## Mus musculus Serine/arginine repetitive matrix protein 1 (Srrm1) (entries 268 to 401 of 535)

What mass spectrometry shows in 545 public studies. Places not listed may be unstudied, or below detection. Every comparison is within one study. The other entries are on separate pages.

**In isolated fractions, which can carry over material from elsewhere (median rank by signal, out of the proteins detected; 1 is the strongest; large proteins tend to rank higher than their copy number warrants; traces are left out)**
kidney, nuclear extract: #1100 of 7200 (1 study)
iKras PDAC cells, RNA-bound proteins (OOPS interface): #740 of 2600 (1 study)
retina outer nuclear layer, outer nuclear layer: #860 of 3200 (1 study)
lung, nuclear extract: #1600 of 7400 (1 study)
mesothelial cells, cytosol: #1200 of 4200 (1 study)
mesothelial cells, membranes: #1500 of 6000 (1 study)
small intestinal epithelial cells, membranes: #1600 of 6400 (1 study)
bone marrow, membranes: #2000 of 8500 (1 study)
C2C12 cells, nucleus: #1700 of 5800 (1 study)

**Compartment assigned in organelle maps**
nucleus: RAW264.7 cells
nucleus, non-chromatin: E14TG2a cells

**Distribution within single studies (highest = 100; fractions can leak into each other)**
kidney 100, liver 60, brain 33
blastocyst 100, morula 45, 8-cell embryo 36, late 2-cell embryo 29, down to 4-cell embryo 26
liver pericentric heterochromatin 100, liver nucleus 54, brain nucleus 35, brain pericentric heterochromatin 11
microglia 100, cultured microglia 49, BV-2 cells 22
small intestine 100, spleen 62, bone marrow 56, heart 54, down to brain 31
dorsal spinal cord 100, sciatic nerve 60, paw skin 26, dorsal root ganglion 10
cerebellum 100, olfactory bulb 76, frontal cortex 56, hippocampus 55, down to striatum 45

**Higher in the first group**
RAPIDASH eluate vs sucrose cushion pellet — ribosome-associated proteins enriched by RAPIDASH from mouse E14 embryonic stem cells vs ribosome-containing sucrose cushion pellet from mouse E14 embryonic stem cells — 1.8x (n=3)
LPS (6 h) vs untreated — immortalized mouse macrophages (wild type) — 1.8x (n=3)
LPS (24 h) vs untreated — immortalized mouse macrophages (wild type) — 1.5x (n=3)
LPS (6 h) vs untreated, in MARCKS knockout cells — immortalized mouse macrophages with CRISPR MARCKS knockout — 1.8x (n=3)
LPS (24 h) vs untreated, in MARCKS knockout cells — immortalized mouse macrophages with CRISPR MARCKS knockout — 1.6x (n=3)
wild-type Citrobacter rodentium infection vs uninfected — intestinal epithelial cells isolated from the colon of mice — 1.3x (n=2)
Apc/Smad4 intestinal cancer cachexia vs wild-type littermates, females — liver of C57BL/6N-background mice — 1.7x (n=2)
Apc/Smad4 intestinal cancer cachexia vs wild-type littermates, males — liver of C57BL/6N-background mice — 1.3x (n=2)
Pkp2 conditional knockout vs control — right ventricle of mice — 1.4x (n=5)
spared nerve injury vs sham surgery, 14 days after — sciatic nerve of 4-week-old female mice — 1.5x (n=5)

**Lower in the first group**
trametinib plus nintedanib (3 days) vs untreated — secreted proteins in concentrated culture supernatant of mouse 9091 pancreatic cancer cells — 1.6x (n=3)
rapamycin vs no rapamycin, both with anti-IgM + anti-CD40 + IL-4 — primary B cells from mouse lymph nodes, activated in culture — 1.8x (n=3)
4 weeks vs 1 week of age — brain of C57BL/6J mice — 1.7x (n=9)
epiblast-like stem cells (72 h) vs 2iL ground state — mouse E14Tg2a embryonic stem cells — 1.6x (n=3)
2iL to serum/LIF for 3 days vs 2iL — mouse E14Tg2a embryonic stem cells — 1.6x (n=3)
Elp3 knockout vs control, both DMSO — mouse EPP2 pancreatic cancer cells with doxycycline-induced Cas9 — 1.6x (n=5)
Ctu1 knockout vs control, both with 50 nM rapamycin — mouse EPP2 pancreatic cancer cells with doxycycline-induced Cas9 — 1.6x (n=5)
Elp3 knockout vs control, both with 50 nM rapamycin — mouse EPP2 pancreatic cancer cells with doxycycline-induced Cas9 — 1.8x (n=5)
50 nM rapamycin (40 h) vs DMSO in Ctu1 knockout cells — mouse EPP2 pancreatic cancer cells with doxycycline-induced Cas9 — 1.6x (n=5)
48 h vs 0 h — mouse embryonic stem cell-derived gastruloids — 3.4x (n=3)
72 h vs 0 h — mouse embryonic stem cell-derived gastruloids — 1.9x (n=3)
day 4 neutrophils vs day 0 progenitors, control cells — neutrophils differentiated from mouse Hoxb8 cells for 4 days vs mouse Hoxb8 cell-derived progenitors, before differentiation — 1.6x (n=3)
differentiated enterocyte-like state (Wnt inhibition with IWP-2) vs crypt-like state (Wnt stimulation with CHIR99021) — mini-gut organoids grown from mouse Lgr5+ intestinal stem cells in Matrigel — 1.6x (n=3)
differentiated (Wnt inhibition, IWP-2) vs crypt-like (Wnt stimulation, CHIR99021) — mini-gut organoids grown in Matrigel from mouse Lgr5+ intestinal stem cells — 1.6x (n=3)
4 weeks vs 1 week of age — kidney of C57BL/6J mice — 2x (n=10)
alectinib vs DMSO — mouse lung tumor-derived cells expressing Eml4-Alk variant 1 — 2.6x (n=4)
lean-mouse adipocyte EVs (ultracentrifugation) vs vehicle — SILAC heavy-labelled mouse MIN6 insulinoma cells — 1.8x (n=4)
E15.5 vs E14 — neocortex lysate of CD-1 mice — 1.5x (n=3)
postnatal day 10 vs day 5 — oocytes isolated from mouse ovaries — 1.6x (n=6)
postnatal day 15 vs day 10 — oocytes isolated from mouse ovaries — 3.1x (n=6)
beta-cell Vps41 knockout vs floxed control — pancreatic islets of female mice — 1.7x (n=3)
24 h 2D culture of primary hepatocytes vs whole liver — primary hepatocytes isolated from liver of adult male C57BL/6NTac mice and 2D-cultured vs liver of adult male C57BL/6NTac mice — 1.6x (n=8)
old (20 months) vs young (3 months) — right atrium of male C57BL/6J mice — 2x (n=5)

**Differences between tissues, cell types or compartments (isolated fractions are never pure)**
brain capillary fraction vs whole brain lysate — Mus musculus — 2.6x higher (n=4)
isolated brain endothelial cells vs full brain tissue — Mus musculus — 3.1x higher (n=4)
cerebellum vs frontal cortex — Mus musculus — 1.8x higher (n=8)
distal vs proximal colon epithelium — Mus musculus — 1.7x lower (n=4)
dorsal spinal cord vs dorsal root ganglia — Mus musculus — 10x higher (n=6)
nuclear extract vs cytosolic fraction — fractions of E14 mouse embryonic stem cells — 15x higher (n=2)
kidney vs brain — Mus musculus — 3x higher (n=2)
kidney vs liver, ZT4 — Mus musculus nuclear extract — 1.5x lower (n=3)
kidney vs liver, ZT10 — Mus musculus nuclear extract — 1.9x lower (n=3)
liver vs brain — Mus musculus — 1.8x higher (n=2)
liver vs brain — Mus musculus — 1.5x higher (n=2)
lung vs liver, ZT7 — Mus musculus nuclear extract — 2.7x lower (n=3)
nucleus vs whole cell input — mouse neural stem cells — 1.5x higher (n=4)
outer nuclear layer vs photoreceptor segments, in control mice — Mus musculus — 15x higher (n=6)
TIS vs parental cell lysate — Mus musculus T-cell blasts — 2.9x higher (n=3)
exosomes vs parental cell lysate — Mus musculus T-cell blasts — 13x higher (n=3)
TIS vs parental cell lysate — Mus musculus T-cell blasts — 9.6x higher (n=3)
exosomes vs parental cell lysate — Mus musculus T-cell blasts — 3x lower (n=3)

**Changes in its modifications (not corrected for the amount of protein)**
S10 phosphorylation (Q52KI8): JAK2 V617F vs wild-type JAK2, both untreated — mouse Ba/F3 pro-B cells expressing JAK2 — 3.9x higher (n=4)
S10 phosphorylation (UID23201): 0.1 Gy X-rays vs unirradiated, 24 h after irradiation — mouse IB10 embryonic stem cells — 1.6x lower (n=6)
S196+S200 phosphorylation (Q52KI8): TrkC D240A;D242A knock-in vs wild type — cortex of 4-6 week-old mice — 1.3x lower (n=4)
S207 and/or S209 and/or S211 phosphorylation (Q52KI8): TNF vs untreated, both insulin-stimulated — mouse 3T3-L1 adipocytes differentiated in culture — 1.8x lower (n=4)
S207 and/or S209 and/or S211 phosphorylation (Q52KI8): antimycin A vs untreated, both insulin-stimulated — mouse 3T3-L1 adipocytes differentiated in culture — 1.5x higher (n=4)
S220 phosphorylation (Q52KI8): TNF vs untreated, both insulin-stimulated — mouse 3T3-L1 adipocytes differentiated in culture — 1.6x lower (n=4)
S220 phosphorylation (Q52KI8): antimycin A vs untreated, both insulin-stimulated — mouse 3T3-L1 adipocytes differentiated in culture — 1.6x higher (n=4)
S234 phosphorylation (Q52KI8): MEK inhibitor vs DMSO — mouse Ba/F3 pro-B cells expressing JAK2 V617F — quantified only in MEK inhibitor (n=4)
S242 phosphorylation (Q52KI8): antimycin A vs untreated, both insulin-stimulated — mouse 3T3-L1 adipocytes differentiated in culture — 2.8x higher (n=4)
S260 phosphorylation (Q52KI8): antimycin A vs untreated, both insulin-stimulated — mouse 3T3-L1 adipocytes differentiated in culture — 1.6x higher (n=4)
S260 phosphorylation (Q52KI8): EPO vs untreated, wild-type JAK2 — mouse Ba/F3 pro-B cells expressing JAK2 — 3.4x higher (n=4)
S260 phosphorylation (Q52KI8): Ybx1 shRNA knockdown vs non-targeting shRNA — mouse Ba/F3 pro-B cells expressing JAK2 V617F — 2.3x higher (n=4)
S260 phosphorylation (Q52KI8): day 3 vs day 1 after plating, Erk1 R84H — mouse NIH3T3 cell clones stably expressing human Erk1 — 1.7x higher (n=3)
S387 phosphorylation (Q52KI8): TNF vs untreated, both insulin-stimulated — mouse 3T3-L1 adipocytes differentiated in culture — 2.2x lower (n=4)
S387 phosphorylation (Q52KI8): ERRα knockout vs wild type — hearts of 15-week-old male FVB mice — 26x lower (n=5)
S389 phosphorylation (Q52KI8): dexamethasone vs untreated, both insulin-stimulated — mouse 3T3-L1 adipocytes differentiated in culture — 1.6x higher (n=4)
S389 phosphorylation (Q52KI8): TNF vs untreated, both insulin-stimulated — mouse 3T3-L1 adipocytes differentiated in culture — 2.3x lower (n=4)
S389 phosphorylation (Q52KI8): antimycin A vs untreated, both insulin-stimulated — mouse 3T3-L1 adipocytes differentiated in culture — 2x higher (n=4)
S389 phosphorylation (Q52KI8): Ybx1 shRNA knockdown vs non-targeting shRNA — mouse Ba/F3 pro-B cells expressing JAK2 V617F — 1.8x higher (n=4)
S391 phosphorylation (Q52KI8): TNF vs untreated, both insulin-stimulated — mouse 3T3-L1 adipocytes differentiated in culture — 2.1x lower (n=4)
S391 phosphorylation (Q52KI8): Ybx1 shRNA knockdown vs non-targeting shRNA — mouse Ba/F3 pro-B cells expressing JAK2 V617F — 1.7x higher (n=4)
S391 phosphorylation (Q52KI8): pilocarpine-induced status epilepticus vs mock treatment, 4 h, both given diazepam — hippocampus of adult male C57BL/6N mice — 1.9x lower (n=4)
S401 phosphorylation (Q52KI8): dexamethasone vs untreated, both insulin-stimulated — mouse 3T3-L1 adipocytes differentiated in culture — 1.5x higher (n=4)
S401 phosphorylation (Q52KI8): TNF vs untreated, both insulin-stimulated — mouse 3T3-L1 adipocytes differentiated in culture — 1.9x lower (n=4)
S401 phosphorylation (Q52KI8): antimycin A vs untreated, both insulin-stimulated — mouse 3T3-L1 adipocytes differentiated in culture — 2.1x higher (n=4)
S412 phosphorylation (Q52KI8): insulin stimulation vs no insulin, both untreated — 3T3-L1 adipocytes differentiated in culture from fibroblasts — 2.1x lower (n=4)
S412 phosphorylation (Q52KI8): EPO vs untreated, wild-type JAK2 — mouse Ba/F3 pro-B cells expressing JAK2 — quantified only in WT untreated (n=4)
S412 phosphorylation (Q52KI8): 4OHT induction of cRAF-ErT2 (2 h) vs non-induced, both with DMSO — Erk1-knockout, Erk2-null mouse embryonic stem cells expressing analogue-sensitive Erk2 Q103A and inducible cRAF-ErT2 — 2.1x higher (n=3)
S412 phosphorylation (UID23206): 0.1 Gy X-rays vs unirradiated, 24 h after irradiation — mouse IB10 embryonic stem cells — 2.3x higher (n=6)
S412 phosphorylation (Q52KI8): 450 mOsm/l medium vs 350 mOsm/l control, both at 37 °C — quiescent primary lung fibroblasts from mice, grown to confluence in culture — 1.4x higher (n=2)
S418 phosphorylation (Q52KI8): 4OHT induction of cRAF-ErT2 (2 h) vs non-induced, both with DMSO — Erk1-knockout, Erk2-null mouse embryonic stem cells expressing analogue-sensitive Erk2 Q103A and inducible cRAF-ErT2 — 3.7x higher (n=3)
S424 phosphorylation (Q52KI8): pilocarpine-induced status epilepticus vs mock treatment, both 4 h after, diazepam given to both — hippocampus of adult male C57BL/6N mice — 1.6x lower (n=4)
S427 phosphorylation (Q52KI8): chronic insulin vs untreated, both insulin-stimulated — mouse 3T3-L1 adipocytes differentiated in culture — 1.6x lower (n=4)
S427 phosphorylation (Q52KI8): TNF vs untreated, both insulin-stimulated — mouse 3T3-L1 adipocytes differentiated in culture — 2.3x lower (n=4)
S427 phosphorylation (Q52KI8): antimycin A vs untreated, both insulin-stimulated — mouse 3T3-L1 adipocytes differentiated in culture — 1.7x higher (n=4)
S429 phosphorylation (Q52KI8): chronic insulin vs untreated, both insulin-stimulated — mouse 3T3-L1 adipocytes differentiated in culture — 1.6x lower (n=4)
S429 phosphorylation (Q52KI8): TNF vs untreated, both insulin-stimulated — mouse 3T3-L1 adipocytes differentiated in culture — 2.3x lower (n=4)
S429 phosphorylation (Q52KI8): antimycin A vs untreated, both insulin-stimulated — mouse 3T3-L1 adipocytes differentiated in culture — 1.7x higher (n=4)
S429 phosphorylation (Q52KI8): pilocarpine-induced status epilepticus vs mock treatment, both 4 h after, diazepam given to both — hippocampus of adult male C57BL/6N mice — 1.3x lower (n=4)
S448 phosphorylation (Q52KI8): quizartinib (1.5 h) vs untreated — mouse Ba/F3 cells expressing FLT3-ITD with the insertion in the juxtamembrane domain — 2.1x higher (n=4)
S450 phosphorylation (Q52KI8): TNF vs untreated, both insulin-stimulated — mouse 3T3-L1 adipocytes differentiated in culture — 2.3x lower (n=4)
S450 phosphorylation (Q52KI8): antimycin A vs untreated, both insulin-stimulated — mouse 3T3-L1 adipocytes differentiated in culture — 1.9x higher (n=4)
S450 phosphorylation (Q52KI8): JAK2 V617F vs wild-type JAK2, both untreated — mouse Ba/F3 pro-B cells expressing JAK2 — 1.5x lower (n=4)
S450 phosphorylation (Q52KI8): EPO vs untreated, wild-type JAK2 — mouse Ba/F3 pro-B cells expressing JAK2 — 1.5x lower (n=4)
S461 phosphorylation (Q52KI8): JAK2 V617F vs wild-type JAK2, both untreated — mouse Ba/F3 pro-B cells expressing JAK2 — 1.9x higher (n=4)
S461 phosphorylation (Q52KI8): Ybx1 shRNA knockdown vs non-targeting shRNA — mouse Ba/F3 pro-B cells expressing JAK2 V617F — 1.5x higher (n=4)
S461 phosphorylation (Q52KI8): hepatocyte Lkb1 knockout vs wild type, fasted — liver of adult male fasted mice with inducible hepatocyte-specific Lkb1 deletion or Cre-negative Lkb1 flox littermate controls — 4.8x lower (n=4)
S461 phosphorylation (Q52KI8): 32 °C vs 37 °C, both in 350 mOsm/l medium — quiescent primary lung fibroblasts from mice, grown to confluence in culture — 1.9x lower (n=2)
S461 and/or S463 phosphorylation (Q52KI8): TNF vs untreated, both insulin-stimulated — mouse 3T3-L1 adipocytes differentiated in culture — 2.1x lower (n=4)
S463 phosphorylation (Q52KI8): JAK2 V617F vs wild-type JAK2, both untreated — mouse Ba/F3 pro-B cells expressing JAK2 — 1.9x higher (n=4)
S463 phosphorylation (Q52KI8): Ybx1 shRNA knockdown vs non-targeting shRNA — mouse Ba/F3 pro-B cells expressing JAK2 V617F — 1.5x higher (n=4)
S463 phosphorylation (Q52KI8): 32 °C vs 37 °C, both in 350 mOsm/l medium — quiescent primary lung fibroblasts from mice, grown to confluence in culture — 2.2x lower (n=2)
S469 phosphorylation (Q52KI8): JAK2 V617F vs wild-type JAK2, both untreated — mouse Ba/F3 pro-B cells expressing JAK2 — quantified only in V617F untreated (n=4)
S469 phosphorylation (Q52KI8): 32 °C vs 37 °C, both in 350 mOsm/l medium — quiescent primary lung fibroblasts from mice, grown to confluence in culture — 1.4x lower (n=2)
S476 phosphorylation (Q52KI8): high KCl (56 mM, 5 min) vs low KCl (5.6 mM, 5 min) — cultured hippocampal neurons from mouse embryos (DIV21) — 1.4x higher (n=4)
S500 phosphorylation (Q52KI8): HBSS starvation (1 h) vs fed DMEM, in ULK1-re-expressing cells — ULK1/ULK2 double knockout mouse embryonic fibroblasts — 3.2x lower (n=5)
S528 phosphorylation (Q52KI8): Ybx1 shRNA knockdown vs non-targeting shRNA — mouse Ba/F3 pro-B cells expressing JAK2 V617F — 25x lower (n=4)
S528 phosphorylation (Q52KI8): 72 h of epiblast-like cell induction vs untreated — mouse embryonic stem cells (E14TG2a) differentiated towards epiblast-like cells — 2.6x higher (n=4)
S530 phosphorylation (Q52KI8): MEK inhibitor vs DMSO — mouse Ba/F3 pro-B cells expressing JAK2 V617F — 2.9x lower (n=4)
S550 phosphorylation (Q52KI8): dexamethasone vs untreated, both insulin-stimulated — mouse 3T3-L1 adipocytes differentiated in culture — 1.9x higher (n=4)
S550 phosphorylation (Q52KI8): TNF vs untreated, both insulin-stimulated — mouse 3T3-L1 adipocytes differentiated in culture — 3.1x lower (n=4)
S550 phosphorylation (Q52KI8): antimycin A vs untreated, both insulin-stimulated — mouse 3T3-L1 adipocytes differentiated in culture — 1.7x higher (n=4)
S550 phosphorylation (Q52KI8): dexamethasone vs untreated, both unstimulated — mouse 3T3-L1 adipocytes differentiated in culture — 2x higher (n=4)
S550 phosphorylation (Q52KI8): JAK2 V617F vs wild-type JAK2, both untreated — mouse Ba/F3 pro-B cells expressing JAK2 — 1.8x lower (n=4)
S550 phosphorylation (Q52KI8): Ybx1 shRNA knockdown vs non-targeting shRNA — mouse Ba/F3 pro-B cells expressing JAK2 V617F — 3.6x lower (n=4)